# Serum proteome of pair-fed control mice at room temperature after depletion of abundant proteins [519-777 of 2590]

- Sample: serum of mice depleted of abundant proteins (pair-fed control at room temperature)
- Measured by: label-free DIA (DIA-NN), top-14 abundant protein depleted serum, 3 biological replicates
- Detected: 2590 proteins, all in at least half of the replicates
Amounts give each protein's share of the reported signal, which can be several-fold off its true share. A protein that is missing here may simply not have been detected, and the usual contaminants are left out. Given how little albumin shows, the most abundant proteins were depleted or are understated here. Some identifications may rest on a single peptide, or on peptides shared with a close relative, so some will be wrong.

gene	protein id	description	amount (ppm)	seen in
Stk38	Q91VJ4	Serine/threonine-protein kinase 38	77	3/3
Fgg	Q8VCM7	Fibrinogen gamma chain	77	3/3
Rps23	P62267	Small ribosomal subunit protein uS12	76	3/3
Cdh5	P55284	Cadherin-5	76	3/3
Bpifb1	Q61114	BPI fold-containing family B member 1	76	3/3
Fcn1	O70165	Ficolin-1	76	3/3
H1-2	P15864	Histone H1.2	76	3/3
Rps27/Rps27l	Q6ZWU9	Small ribosomal subunit protein eS27	76	3/3
Plec	Q9QXS1	Plectin	75	3/3
C1qa	P98086	Complement C1q subcomponent subunit A	75	3/3
Akr1b7	P21300	Aldo-keto reductase family 1 member B7	75	3/3
Ak1	Q9R0Y5	Adenylate kinase isoenzyme 1	75	3/3
Ube2m	P61082	NEDD8-conjugating enzyme Ubc12	75	3/3
Prelp	Q9JK53	Prolargin	75	3/3
Mob2	Q8VI63	MOB kinase activator 2	74	3/3
Masp1	P98064	Mannan-binding lectin serine protease 1	74	3/3
Ecpas	Q6PDI5	Proteasome adapter and scaffold protein ECM29	74	3/3
Rpl32	P62911	Large ribosomal subunit protein eL32	73	3/3
Reln	Q60841	Reelin	72	3/3
Phgdh	Q61753	D-3-phosphoglycerate dehydrogenase	72	3/3
Dnaja2	Q9QYJ0	DnaJ homolog subfamily A member 2	72	3/3
Unc45b	Q8CGY6	Protein unc-45 homolog B	72	3/3
Gtpbp1	O08582	GTP-binding protein 1	72	3/3
Rpl35	Q6ZWV7	Large ribosomal subunit protein uL29	71	3/3
Dusp13a	Q6B8I0	Dual specificity protein phosphatase 13A	71	3/3
Myh4	Q5SX39	Myosin-4	71	3/3
Naa15	Q80UM3	N-alpha-acetyltransferase 15, NatA auxiliary subunit	71	3/3
Eif3b	Q8JZQ9	Eukaryotic translation initiation factor 3 subunit B	71	3/3
Chmp1b1/Chmp1b2	Q99LU0	Charged multivesicular body protein 1B1	71	3/3
Glipr2	Q9CYL5	Golgi-associated plant pathogenesis-related protein 1	70	3/3
Lrrc47	Q505F5	Leucine-rich repeat-containing protein 47	70	3/3
Col14a1	Q80X19	Collagen alpha-1(XIV) chain	70	3/3
Psma8/Psma7	Q9CWH6	Proteasome subunit alpha type-8	70	3/3
Uxs1	Q91XL3	UDP-glucuronic acid decarboxylase 1	69	3/3
Igkv5-48	P01642	Immunoglobulin kappa variable 5-48	69	3/3
Arhgap1	Q5FWK3	Rho GTPase-activating protein 1	69	3/3
Psmc1	P62192	26S proteasome regulatory subunit 4	69	3/3
Suclg1	Q9WUM5	Succinate--CoA ligase [ADP/GDP-forming] subunit alpha, mitochondrial	69	3/3
Tuba3a/Tuba1a	P05214	Tubulin alpha-3 chain	69	3/3
Clec11a	O88200	C-type lectin domain family 11 member A	69	3/3
Map2k4	P47809	Dual specificity mitogen-activated protein kinase kinase 4	68	3/3
Snd1	Q78PY7	Staphylococcal nuclease domain-containing protein 1	68	3/3
Masp2	Q91WP0	Mannan-binding lectin serine protease 2	68	3/3
Eif3d	O70194	Eukaryotic translation initiation factor 3 subunit D	68	3/3
Chgb	P16014	Secretogranin-1	68	3/3
Pcyt1a	P49586	Choline-phosphate cytidylyltransferase A	68	3/3
Rps9	Q6ZWN5	Small ribosomal subunit protein uS4	67	3/3
Pgd	Q9DCD0	6-phosphogluconate dehydrogenase, decarboxylating	67	3/3
Rpl19	P84099	Large ribosomal subunit protein eL19	67	3/3
Hnrnpab	Q99020	Heterogeneous nuclear ribonucleoprotein A/B	67	3/3
Map2k1/Map2k2	P31938	Dual specificity mitogen-activated protein kinase kinase 1	67	3/3
Angptl6/Angptl2	Q8R0Z6	Angiopoietin-related protein 6	67	3/3
Rpl27a	P14115	Large ribosomal subunit protein uL15	67	3/3
Wdr44	Q6NVE8	WD repeat-containing protein 44	67	3/3
Hdgfl3	Q9JMG7	Hepatoma-derived growth factor-related protein 3	67	3/3
Ptpn12	P35831	Tyrosine-protein phosphatase non-receptor type 12	67	3/3
P4ha1	Q60715	Prolyl 4-hydroxylase subunit alpha-1	67	3/3
Dmtn	Q9WV69	Dematin	67	3/3
Aars1	Q8BGQ7	Alanine--tRNA ligase, cytoplasmic	67	3/3
Eno2	P17183	Gamma-enolase	66	3/3
Colec10	Q8CF98	Collectin-10	66	3/3
Lyz1	P17897	Lysozyme C-1	66	3/3
Rpl14	Q9CR57	Large ribosomal subunit protein eL14	66	3/3
Eln	P54320	Elastin	65	3/3
Itgb3	O54890	Integrin beta-3	65	3/3
Prdx5	P99029	Peroxiredoxin-5, mitochondrial	65	3/3
Arl8b/Arl8a	Q9CQW2	ADP-ribosylation factor-like protein 8B	65	3/3
Ak3	Q9WTP7	GTP:AMP phosphotransferase AK3, mitochondrial	65	3/3
Chad	O55226	Chondroadherin	65	3/3
Zfand1	Q8BFR6	AN1-type zinc finger protein 1	64	3/3
Nap1l1	P28656	Nucleosome assembly protein 1-like 1	64	3/3
Eif4a1/Eif4a2	P60843	Eukaryotic initiation factor 4A-I	64	3/3
Rps16	P14131	Small ribosomal subunit protein uS9	64	3/3
Pklr	P53657	Pyruvate kinase PKLR	64	3/3
Dnmt1	P13864	DNA (cytosine-5)-methyltransferase 1	64	3/3
Rab8a	P55258	Ras-related protein Rab-8A	64	3/3
Psmd14	O35593	26S proteasome non-ATPase regulatory subunit 14	63	3/3
Rps20	P60867	Small ribosomal subunit protein uS10	63	3/3
Rpl5	P47962	Large ribosomal subunit protein uL18	63	3/3
Rpl29	P47915	Large ribosomal subunit protein eL29	63	3/3
Epb41l2	O70318	Band 4.1-like protein 2	62	3/3
Dhrs1	Q99L04	Dehydrogenase/reductase SDR family member 1	62	3/3
Ap2m1	P84091	AP-2 complex subunit mu	62	3/3
Rock1	P70335	Rho-associated protein kinase 1	62	3/3
Prkcd	P28867	Protein kinase C delta type	62	3/3
Treml2	Q2LA85	Trem-like transcript 2 protein	61	3/3
Pdia5	Q921X9	Protein disulfide-isomerase A5	61	3/3
Pak2	Q8CIN4	Serine/threonine-protein kinase PAK 2	61	3/3
Ppp6r1	Q7TSI3	Serine/threonine-protein phosphatase 6 regulatory subunit 1	61	3/3
Hnrnpa3	Q8BG05	Heterogeneous nuclear ribonucleoprotein A3	61	3/3
F9	P16294	Coagulation factor IX	61	3/3
Ap2a2	P17427	AP-2 complex subunit alpha-2	61	3/3
Itgb1	P09055	Integrin beta-1	61	3/3
Naca	P70670	Nascent polypeptide-associated complex subunit alpha, muscle-specific form	61	3/3
Gstm1	P10649	Glutathione S-transferase Mu 1	60	3/3
Pla2g4a	P47713	Cytosolic phospholipase A2	60	3/3
Gkn2	Q9CQS6	Gastrokine-2	60	3/3
Mapre1	Q61166	Microtubule-associated protein RP/EB family member 1	60	3/3
Iars1	Q8BU30	Isoleucine--tRNA ligase, cytoplasmic	60	3/3
Snx2/Snx1	Q9CWK8	Sorting nexin-2	59	3/3
Drg2	Q9QXB9	Developmentally-regulated GTP-binding protein 2	59	3/3
Ipo5	Q8BKC5	Importin-5	59	3/3
Gpr156	Q6PCP7	Probable G-protein coupled receptor 156	59	3/3
Lpl	P11152	Lipoprotein lipase	59	3/3
Myl12b	Q3THE2	Myosin regulatory light chain 12B	59	3/3
Psmd5	Q8BJY1	26S proteasome non-ATPase regulatory subunit 5	58	3/3
Rplp0	P14869	Large ribosomal subunit protein uL10	58	3/3
Xpo1	Q6P5F9	Exportin-1	58	3/3
Ighg2b	P01867	Immunoglobulin heavy constant gamma 2B	58	3/3
Sdf2l1	Q9ESP1	Stromal cell-derived factor 2-like protein 1	58	3/3
Dnajb4	Q9D832	DnaJ homolog subfamily B member 4	58	3/3
Dipk2a	Q3USZ8	Divergent protein kinase domain 2A	57	3/3
Kiaa0319l	Q8K135	Dyslexia-associated protein KIAA0319-like protein	57	3/3
Pros1	Q08761	Vitamin K-dependent protein S	57	3/3
Rps3	P62908	Small ribosomal subunit protein uS3	57	3/3
Cltc	Q68FD5	Clathrin heavy chain 1	57	3/3
Rpl7	P14148	Large ribosomal subunit protein uL30	57	3/3
Prpsap1	Q9D0M1	Phosphoribosyl pyrophosphate synthase-associated protein 1	57	3/3
Eif2s1	Q6ZWX6	Eukaryotic translation initiation factor 2 subunit 1	56	3/3
Dym	Q8CHY3	Dymeclin	56	3/3
Eif3c	Q8R1B4	Eukaryotic translation initiation factor 3 subunit C	55	3/3
Serpina3b	Q8BYY9	Serine protease inhibitor A3B	55	3/3
Sar1b	Q9CQC9	Small COPII coat GTPase SAR1B	55	3/3
Mmp3	P28862	Stromelysin-1	55	3/3
Ndnf	Q8C119	Protein NDNF	55	3/3
Eif4e	P63073	Eukaryotic translation initiation factor 4E	55	3/3
Rpl18a	P62717	Large ribosomal subunit protein eL20	54	3/3
Afm	O89020	Afamin	54	3/3
Rnf123	Q5XPI3	E3 ubiquitin-protein ligase RNF123	54	3/3
Ambp	Q07456	Protein AMBP	54	3/3
Adipoq	Q60994	Adiponectin	54	3/3
Vps13a	Q5H8C4	Intermembrane lipid transfer protein VPS13A	54	3/3
Uba5	Q8VE47	Ubiquitin-like modifier-activating enzyme 5	54	3/3
Vim	P20152	Vimentin	54	3/3
Rab33b	O35963	Ras-related protein Rab-33B	54	2/3
Ltf	P08071	Lactotransferrin	54	3/3
Sell	P18337	L-selectin	54	3/3
Lgals2	Q9CQW5	Galectin-2	53	3/3
Ces3a	Q63880	Carboxylesterase 3A	53	3/3
Cyria	Q8BHZ0	CYFIP-related Rac1 interactor A	53	3/3
Samhd1	Q60710	Deoxynucleoside triphosphate triphosphohydrolase SAMHD1	53	3/3
Bin1	O08539	Myc box-dependent-interacting protein 1	53	3/3
Bpifb3	Q80ZU7	BPI fold-containing family B member 3	53	3/3
Rps19	Q9CZX8	Small ribosomal subunit protein eS19	52	3/3
Cth	Q8VCN5	Cystathionine gamma-lyase	52	3/3
Abi1	Q8CBW3	Abl interactor 1	52	3/3
Rps14	P62264	Small ribosomal subunit protein uS11	52	3/3
Defa6/Defa9/Defa11/…	P50704	Alpha-defensin 6/12	52	3/3
H3-5/H3c1/H3c2/…	P02301	Histone H3.3C	52	3/3
Rock2	P70336	Rho-associated protein kinase 2	51	3/3
Epb42	P49222	Protein 4.2	51	3/3
Ilf2	Q9CXY6	Interleukin enhancer-binding factor 2	51	3/3
Rbm8a	Q9CWZ3	RNA-binding protein 8A	51	3/3
Ca2	P00920	Carbonic anhydrase 2	51	3/3
Chst11	Q9JME2	Carbohydrate sulfotransferase 11	51	3/3
Pla2g7	Q60963	Platelet-activating factor acetylhydrolase	51	3/3
Bag6	Q9Z1R2	Large proline-rich protein BAG6	51	3/3
Lancl2	Q9JJK2	LanC-like protein 2	51	3/3
Hadhb	Q99JY0	Trifunctional enzyme subunit beta, mitochondrial	51	3/3
Rps13	P62301	Small ribosomal subunit protein uS15	51	3/3
Fat4	Q2PZL6	Protocadherin Fat 4	51	3/3
Npm1	Q61937	Nucleophosmin	50	3/3
Acadl	P51174	Long-chain specific acyl-CoA dehydrogenase, mitochondrial	50	3/3
Matn4	O89029	Matrilin-4	50	3/3
Gclm	O09172	Glutamate--cysteine ligase regulatory subunit	50	3/3
Fbp2	P70695	Fructose-1,6-bisphosphatase isozyme 2	50	3/3
Aldh1a1	P24549	Aldehyde dehydrogenase 1A1	50	3/3
Psme1	P97371	Proteasome activator complex subunit 1	50	3/3
Agr2	O88312	Anterior gradient protein 2 homolog	50	3/3
Hnrnpl	Q8R081	Heterogeneous nuclear ribonucleoprotein L	50	3/3
Snx6	Q6P8X1	Sorting nexin-6	49	3/3
Psmc2	P46471	26S proteasome regulatory subunit 7	49	3/3
Sptb/Sptbn1	P15508	Spectrin beta chain, erythrocytic	49	3/3
Cfp	P11680	Properdin	49	3/3
Oxct1	Q9D0K2	Succinyl-CoA:3-ketoacid coenzyme A transferase 1, mitochondrial	49	3/3
Hnrnpc	Q9Z204	Heterogeneous nuclear ribonucleoproteins C1/C2	49	3/3
Rpl36a	P83882	Large ribosomal subunit protein eL42	49	3/3
Septin2	P42208	Septin-2	49	3/3
Hdlbp	Q8VDJ3	Vigilin	49	3/3
Sag/Arrb1	P20443	S-arrestin	49	3/3
Rpsa	P14206	Small ribosomal subunit protein uS2	49	3/3
Pstpip2	Q99M15	Proline-serine-threonine phosphatase-interacting protein 2	49	3/3
Pygm/Pygb	Q9WUB3	Glycogen phosphorylase, muscle form	49	3/3
Hnrnpu	Q8VEK3	Heterogeneous nuclear ribonucleoprotein U	49	3/3
Vps4b	P46467	Vacuolar protein sorting-associated protein 4B	48	3/3
Klc2/Klc4	O88448	Kinesin light chain 2	48	3/3
Rpl7a	P12970	Large ribosomal subunit protein eL8	48	3/3
Clic4	Q9QYB1	Chloride intracellular channel protein 4	48	3/3
Dhx15	O35286	ATP-dependent RNA helicase DHX15	47	3/3
Ccn1	P18406	CCN family member 1	47	3/3
Il1rap	Q61730	Interleukin-1 receptor accessory protein	47	3/3
Pdlim7	Q3TJD7	PDZ and LIM domain protein 7	47	3/3
Rpl17	Q9CPR4	Large ribosomal subunit protein uL22	47	3/3
Snrpa	Q62189	U1 small nuclear ribonucleoprotein A	47	3/3
Gstt1	Q64471	Glutathione S-transferase theta-1	47	3/3
Pglyrp1	O88593	Peptidoglycan recognition protein 1	47	3/3
Gmpr	Q9DCZ1	GMP reductase 1	46	3/3
Ugdh	O70475	UDP-glucose 6-dehydrogenase	46	3/3
Sbds	P70122	Ribosome maturation protein SBDS	46	3/3
Eif1/Eif1b	P48024	Eukaryotic translation initiation factor 1	46	3/3
Gart	Q64737	Trifunctional purine biosynthetic protein adenosine-3	46	3/3
Tagln2	Q9WVA4	Transgelin-2	46	3/3
Niban1	Q3UW53	Protein Niban 1	45	3/3
Blvra	Q9CY64	Biliverdin reductase A	45	3/3
H1-4/H1-1/H1-5/…	P43274	Histone H1.4	45	3/3
Tor3a	Q9ER38	Torsin-3A	45	3/3
Eif2b4	Q61749	Translation initiation factor eIF2B subunit delta	45	3/3
Plxdc2	Q9DC11	Plexin domain-containing protein 2	45	3/3
Lsm4	Q9QXA5	U6 snRNA-associated Sm-like protein LSm4	44	3/3
Pcyox1	Q9CQF9	Prenylcysteine oxidase 1	44	3/3
Saa2	P05367	Serum amyloid A-2 protein	44	3/3
Wfdc15b	Q9JHY4	WAP four-disulfide core domain protein 15B	44	3/3
Ubr4	A2AN08	E3 ubiquitin-protein ligase UBR4	44	3/3
Ghr	P16882	Growth hormone receptor	44	3/3
Etf1	Q8BWY3	Eukaryotic peptide chain release factor subunit 1	44	3/3
Tff1	Q08423	Trefoil factor 1	44	3/3
Sele	Q00690	E-selectin	44	3/3
Itm2b	O89051	Integral membrane protein 2B	44	3/3
Tbc1d10b	Q8BHL3	TBC1 domain family member 10B	44	3/3
Prdx1	P35700	Peroxiredoxin-1	44	3/3
Dhrs11	Q3U0B3	Dehydrogenase/reductase SDR family member 11	43	3/3
Serbp1	Q9CY58	SERPINE1 mRNA-binding protein 1	43	3/3
Rdx	P26043	Radixin	43	3/3
Ybx3	Q9JKB3	Y-box-binding protein 3	43	3/3
Prpsap2	Q8R574	Phosphoribosyl pyrophosphate synthase-associated protein 2	43	3/3
Ppp2r5c	Q60996	Serine/threonine-protein phosphatase 2A 56 kDa regulatory subunit gamma isoform	43	3/3
Srsf1	Q6PDM2	Serine/arginine-rich splicing factor 1	43	3/3
Atp5f1a	Q03265	ATP synthase F(1) complex subunit alpha, mitochondrial	43	3/3
Ccl21a/Ccl21b/Ccl21c	P84444	C-C motif chemokine 21a	43	3/3
Wasl	Q91YD9	Actin nucleation-promoting factor WASL	43	3/3
Xpo7	Q9EPK7	Exportin-7	43	3/3
Rpl4	Q9D8E6	Large ribosomal subunit protein uL4	43	3/3
Adamts18	Q4VC17	A disintegrin and metalloproteinase with thrombospondin motifs 18	42	3/3
Fhod1	Q6P9Q4	FH1/FH2 domain-containing protein 1	42	3/3
Cryz	P47199	Quinone oxidoreductase	42	3/3
Gltp	Q9JL62	Glycolipid transfer protein	42	3/3
Eif3k	Q9DBZ5	Eukaryotic translation initiation factor 3 subunit K	42	3/3
Dnaja1	P63037	DnaJ homolog subfamily A member 1	42	3/3
Mapk3	Q63844	Mitogen-activated protein kinase 3	42	3/3
Dok2	O70469	Docking protein 2	42	3/3
Tnni3	P48787	Troponin I, cardiac muscle	41	2/3
Luc7l2/Luc7l	Q7TNC4	Putative RNA-binding protein Luc7-like 2	41	3/3
Gna13	P27601	Guanine nucleotide-binding protein subunit alpha-13	41	3/3
Sec14l2	Q99J08	SEC14-like protein 2	41	3/3
Rab5a	Q9CQD1	Ras-related protein Rab-5A	41	3/3
Epb41l1	Q9Z2H5	Band 4.1-like protein 1	41	3/3
Fam20c	Q5MJS3	Extracellular serine/threonine protein kinase FAM20C	41	3/3
Snrpd2	P62317	Small nuclear ribonucleoprotein Sm D2	41	3/3
Kras	P32883	GTPase KRas	41	3/3
Igfbp6	P47880	Insulin-like growth factor-binding protein 6	40	3/3
Cdh11	P55288	Cadherin-11	40	3/3
Ddx17	Q501J6	Probable ATP-dependent RNA helicase DDX17	40	3/3
Chst12	Q99LL3	Carbohydrate sulfotransferase 12	40	3/3
Spr	Q64105	Sepiapterin reductase	40	3/3
Gsk3a/Gsk3b	Q2NL51	Glycogen synthase kinase-3 alpha	40	3/3
Adgre5	Q9Z0M6	Adhesion G protein-coupled receptor E5	40	3/3
Ube2l3	P68037	Ubiquitin-conjugating enzyme E2 L3	40	3/3
Farsb	Q9WUA2	Phenylalanine--tRNA ligase beta subunit	40	3/3
Rbp2	Q08652	Retinol-binding protein 2	40	3/3